Amino acids and related amines in gastrocnemius muscle of sedentary female F344 rats

Gastrocnemius muscle was taken from six-month-old female Fischer 344 rats that served as sedentary controls in an eight-week treadmill training study. Control rats spent short daily sessions on a stationary treadmill. Powdered muscle was homogenized, spiked with isotope-labelled standards and deproteinized. A targeted panel of amino acids and related amines was then quantified against standard curves.

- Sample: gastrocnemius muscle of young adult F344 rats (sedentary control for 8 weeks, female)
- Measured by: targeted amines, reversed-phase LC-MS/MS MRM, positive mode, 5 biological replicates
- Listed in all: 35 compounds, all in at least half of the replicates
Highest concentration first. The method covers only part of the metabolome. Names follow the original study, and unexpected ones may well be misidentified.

- Taurine
- Anserine
- Glutamine
- Glycine
- Carnosine
- Glutamic acid
- Alanine
- Serine
- Threonine
- Lysine
- Citrulline
- Asparagine
- Histidine
- Proline
- Aspartic acid
- Leucine
- Valine
- Tyrosine
- Phenylalanine
- Hydroxyproline
- Arginine
- beta-Alanine
- Isoleucine
- Methionine
- Phosphoethanolamine
- Ethanolamine
- Tryptophan
- 2-Aminobutyric acid
- Ornithine
- 1-Methylhistidine
- Sarcosine
- 4-Aminobutyric acid
- 2-Aminoadipic acid
- Cystathionine
- Cysteine

Taurine and the histidine dipeptide anserine rank highest among the measured amines, followed by glutamine, glycine and carnosine. Rat skeletal muscle is known to hold large pools of these compounds. The essential amino acids and branched-chain amino acids sit far lower, as expected for free pools in resting muscle.